LOC120093108 (Dehydrogenase/reductase SDR family member 7-like), Rattus norvegicus [M0R4N4]

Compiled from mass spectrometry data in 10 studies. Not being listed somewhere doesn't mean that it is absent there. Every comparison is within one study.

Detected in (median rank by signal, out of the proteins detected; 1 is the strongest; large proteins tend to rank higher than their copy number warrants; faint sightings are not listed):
  primary hepatocytes	no. 360 of 2200 (1 study)
  liver	no. 660 of 3600 (6 studies, 250 to 2000)
  kidney	no. 1800 of 7300 (3 studies, 1600 to 3900)
  kidney tubules	no. 1900 of 5900 (1 study)
  glomerulus	no. 2700 of 6200 (1 study)

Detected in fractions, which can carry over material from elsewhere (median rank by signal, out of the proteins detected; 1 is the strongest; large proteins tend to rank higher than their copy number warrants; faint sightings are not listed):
  liver, microsomes	no. 150 of 5400 (1 study)

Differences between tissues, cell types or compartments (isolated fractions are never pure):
  brain vs liver — Rattus norvegicus — quantified only in liver (n=3)
  kidney vs liver — Rattus norvegicus — 4x lower (n=3)
  testis vs liver — Rattus norvegicus — quantified only in liver (n=3)